N-acetyltransferase 8F1 (Nat8f1), Mus musculus [Q9JIZ0]

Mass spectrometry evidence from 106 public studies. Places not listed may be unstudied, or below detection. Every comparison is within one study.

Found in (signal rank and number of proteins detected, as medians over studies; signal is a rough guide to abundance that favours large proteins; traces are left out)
- pancreas; #630 of 7400 (2 studies, 190 to 1100)
- hepatocytes; #620 of 6600 (3 studies, 570 to 1800)
- kidney tubules; #840 of 6100 (2 studies, 690 to 990)
- primary hepatocytes; #820 of 4900 (2 studies, 720 to 930)
- kidney; #1100 of 5200 (21 studies, middle half 660 to 1500)
- liver; #1200 of 5100 (66 studies, middle half 740 to 1700)
- kidney (Mus musculus with Mouse kidney parvovirus); #1100 of 2100 (1 study)
- glomerulus; #1600 of 4000 (3 studies, 1200 to 2000)
- kidney cortex; #1100 of 1700 (1 study)
- glomeruli; #4000 of 9700 (1 study)
- stomach; #3800 of 7700 (1 study)
- cortex; #3600 of 6700 (1 study)
- kidney glomerulus; #4200 of 8800 (1 study)
- gastric epithelial cells; #3000 of 4400 (1 study)
- brain endothelial cells; #4100 of 7200 (1 study)
- testis; #4600 of 6800 (2 studies, 3500 to 5600)
- hippocampus; #4900 of 7600 (2 studies, 4100 to 5700)
- striatum; #5400 of 8800 (1 study)

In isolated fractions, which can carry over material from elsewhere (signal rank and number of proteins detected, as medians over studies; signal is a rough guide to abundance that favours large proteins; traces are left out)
- liver, membranes; #360 of 3500 (1 study)
- liver, nuclear extract; #830 of 6500 (1 study)
- liver, cytoplasm; #880 of 6600 (1 study)
- kidney, nuclear extract; #1000 of 7200 (1 study)
- kidney, integral membranes; #510 of 1700 (1 study)

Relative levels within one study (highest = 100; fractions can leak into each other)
- liver 100, kidney 89, brain 10
- kidney 100
- kidney 100, liver 97, brain 12

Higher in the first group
- CMTR1 conditional knockout (Emx1-Cre) vs wild type [hippocampus of 10-week-old male mice]: 1.3× (n=4)
- 4 weeks vs 1 week of age [kidney of C57BL/6J mice]: 7.6× (n=10)
- Cideb ASO vs control ASO, both on CDAHFD [liver of mice fed a choline-deficient, L-amino acid-defined, high-fat diet]: 1.7× (n=6)
- NPLC0393 vs no NPLC0393, both with CCl4 [liver of male C57BL/6 mice]: 1.7× (n=3)
- 4 weeks vs 1 week of age [liver of C57BL/6J mice]: 5.9× (n=10)
- p62 S351A knock-in vs p62 wild type, both with hepatocyte Atg7 knockout [cytoplasmic fraction of livers from 3-month-old C57BL/6 mice]: 2.8×
- p62 T352A knock-in vs p62 wild type, both with hepatocyte Atg7 knockout [cytoplasmic fraction of livers from 3-month-old C57BL/6 mice]: 4.1×
- 24 h 2D culture of primary hepatocytes vs whole liver [primary hepatocytes isolated from liver of adult male C57BL/6NTac mice and 2D-cultured vs liver of adult male C57BL/6NTac mice]: 15× (n=8)

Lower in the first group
- unilateral ureteral obstruction vs sham operation [kidney of adult mice]: 8.9× (n=5)
- sepsis-associated acute kidney injury vs sepsis without kidney injury, both 24 h after LPS [kidney of adult male C57BL/6 mice]: 1.6× (n=6)
- Apc/Smad4 intestinal cancer cachexia vs wild-type littermates, females [liver of C57BL/6N-background mice]: 2.3× (n=2)
- Apc/Smad4 intestinal cancer cachexia vs wild-type littermates, males [liver of C57BL/6N-background mice]: 1.7× (n=2)
- SEKI melanoma xenograft cachexia vs tumour-free controls, females [liver of BALB/c nude mice]: 1.9× (n=2)
- SEKI melanoma xenograft cachexia vs tumour-free controls, males [liver of BALB/c nude mice]: 1.7× (n=2)
- CDAHFD vs regular chow [liver of mice]: 2× (n=6)
- CCl4 vs olive oil control [liver of male C57BL/6 mice]: 1.7× (n=3)
- liver-specific Lonp1 knockout vs wild type [liver of mice]: 8.6× (n=3)
- hepatocyte-specific Atg7 knockout vs control [cytoplasmic fraction of livers from 3-month-old C57BL/6 mice]: 5.6×
- hepatocyte Atg7 knockout with p62 S351A vs control [cytoplasmic fraction of livers from 3-month-old C57BL/6 mice]: 2.1×
- long-acting glucagon analogue vs vehicle, chow diet [liver of mice]: 1.6× (n=4)
- partial hepatectomy vs control [liver of mice]: 2× (n=7)
- high-fat diet vs normal chow diet [liver of mice]: 2.5× (n=8)
- Tmed6 knockdown vs control [mouse MIN6 pancreatic beta-cells]: 1.6× (n=4)

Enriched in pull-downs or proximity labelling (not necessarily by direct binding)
- photocatalyst CAT-S labeling vs no-catalyst control [streptavidin pull-downs of mitochondrial proximity-labeled proteins from dissociated kidney cells of healthy C57BL/6 mice]: 3.2× (n=3)
- PROX1 pull-down vs IgG control [chromatin immunoprecipitates from formaldehyde-crosslinked liver of C57BL/6N mice]: 2.5× (n=4)

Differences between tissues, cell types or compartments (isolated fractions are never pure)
- kidney vs brain [Mus musculus]: 8.8× higher (n=2)
- kidney vs brain [Mus musculus]: 7.9× higher (n=2)
- lobule layer 8 vs lobule layer 1 [hepatocytes sorted by CD73 and E-cadherin from mouse liver]: 1.6× higher (n=5)
- liver vs brain [Mus musculus]: 10× higher (n=2)
- liver vs brain [Mus musculus]: 7.8× higher (n=2)
- lung vs kidney [Mus musculus]: quantified only in kidney (n=3)
- lung vs liver, ZT7 [Mus musculus nuclear extract]: quantified only in Liver ZT7 (n=3)
- lung vs liver, ZT10 [Mus musculus nuclear extract]: quantified only in Liver ZT10 (n=3)